## PX domain-containing protein C1450.12 (SPCC1450.12), Schizosaccharomyces pombe

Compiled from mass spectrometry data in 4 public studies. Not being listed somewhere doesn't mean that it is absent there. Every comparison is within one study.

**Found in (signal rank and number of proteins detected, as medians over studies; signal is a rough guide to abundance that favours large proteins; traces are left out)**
cultured cells [no. 1100 of 2400 (3 studies, 950 to 1200)]

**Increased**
phosphate-free medium for 4 h vs before starvation, in Schizosaccharomyces pombe whole-cell lysates: 1.6×
phosphate-free medium for 8 h vs before starvation, in Schizosaccharomyces pombe whole-cell lysates: 1.9×
phosphate-free medium for 12 h vs before starvation, in Schizosaccharomyces pombe whole-cell lysates: 2.1×
phosphate-free medium for 24 h vs before starvation, in Schizosaccharomyces pombe whole-cell lysates: 2.5×